== Bos taurus TTR, Transthyretin [O46375] ==

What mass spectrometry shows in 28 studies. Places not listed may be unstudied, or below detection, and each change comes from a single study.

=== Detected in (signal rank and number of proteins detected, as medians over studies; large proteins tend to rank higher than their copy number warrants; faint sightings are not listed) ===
* blood serum — no. 18 of 400 (1 study)
* foodcrust — no. 15 of 230 (1 study)
* rumen wall — no. 37 of 560 (1 study)
* blood plasma — no. 28 of 260 (1 study)
* oocytes — no. 51 of 560 (1 study)
* milk (Bos mutus with Bos taurus) — no. 47 of 410 (1 study)
* kefir (microbial community with Bos taurus) — no. 57 of 390 (1 study)
* milk — no. 68 of 410 (2 studies, 52 to 84)
* testis — no. 230 of 4400 (1 study)
* kidney — no. 260 of 5200 (1 study)
* vitreous humor — no. 130 of 1200 (1 study)
* sour cream (microbial community with Bos taurus) — no. 75 of 400 (1 study)
* cumulus cells — no. 180 of 2100 (1 study)
* liver — no. 110 of 720 (1 study)
* yogurt (microbial community with Bos taurus) — no. 110 of 580 (1 study)
* skeletal muscle — no. 160 of 940 (1 study)
* long bone — no. 59 of 90 (1 study)
* anterior pituitary — no. 390 of 3800 (1 study)
* cottage cheese (microbial community with Bos taurus) — no. 180 of 700 (1 study)
* submandibular gland — no. 600 of 3100 (1 study)
* Brie cheese (microbial community with Bos taurus) — no. 600 of 1400 (1 study)
* embryo — no. 800 of 1700 (1 study)
* rumen epithelium — no. 1100 of 3000 (1 study)
* corpus luteum — no. 940 of 1700 (1 study)
* cerebral cortex — no. 850 of 1200 (1 study)
* arcuate nucleus — no. 1900 of 4300 (1 study)

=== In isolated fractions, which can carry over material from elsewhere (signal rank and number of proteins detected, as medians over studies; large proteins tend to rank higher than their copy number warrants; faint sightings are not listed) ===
* blood serum, filter-retained particles — no. 32 of 1100 (1 study)
* milk, extracellular vesicles — no. 26 of 490 (1 study)
* fetal bovine serum, small extracellular vesicles — no. 92 of 800 (1 study)
* vitreous humor, extracellular vesicles — no. 150 of 970 (1 study)
* wastewater, soluble fraction (Homo sapiens with Sus scrofa with Gallus gallus with Bos taurus with Rattus norvegicus with Mus musculus) — no. 140 of 620 (1 study)
* bone, hydroxylamine extract — no. 120 of 410 (1 study)
* uterine fluid, extracellular vesicles — no. 440 of 2100 (1 study)
* ovarian cortex, decellularized extracellular matrix — no. 560 of 1900 (1 study)

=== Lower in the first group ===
* subclinical mastitis vs healthy, in blood serum of dairy cows: 1.8-fold (n=10)